Title: Negative-mode lipids in latex of Hevea guianensis var. collina

Latex was tapped from seven-year-old Hevea guianensis var. collina trees in a Hevea species collection in Indonesia. Lipids were extracted with chloroform and methanol and measured by reversed-phase LC-MS/MS in negative ion mode, which captures acidic lipids such as phosphatidic acid, phosphatidylinositol, cardiolipin and free fatty acids.

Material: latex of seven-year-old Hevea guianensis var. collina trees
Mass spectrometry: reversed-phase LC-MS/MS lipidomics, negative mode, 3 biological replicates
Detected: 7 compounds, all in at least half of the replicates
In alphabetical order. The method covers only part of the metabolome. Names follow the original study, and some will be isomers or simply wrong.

FA 24:0;(2OH)
PA 16:0_18:1
PA 18:0_18:1
PA 18:1_18:1
PA 18:1_18:2
PA 18:2_18:2
PI 16:0_18:2

Detected species include five phosphatidic acids, one phosphatidylinositol and a 2-hydroxy very-long-chain fatty acid. The latex was carried without preservatives, so some phosphatidic acid may come from phospholipid breakdown after collection.